**Chaetomium thermophilum CTHT_0026950 (Translation initiation factor 4B-like protein) [G0S6U9]**

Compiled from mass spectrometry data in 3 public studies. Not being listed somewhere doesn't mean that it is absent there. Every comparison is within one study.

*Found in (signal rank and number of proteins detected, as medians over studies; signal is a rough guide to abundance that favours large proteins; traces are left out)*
* mycelium	#340 of 3700 (1 study)
* cultured cells	#780 of 5000 (1 study)

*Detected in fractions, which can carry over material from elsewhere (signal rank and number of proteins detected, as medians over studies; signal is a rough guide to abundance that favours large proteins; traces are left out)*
* cultured cells, high-molecular-weight SEC fractions	#290 of 3000 (1 study)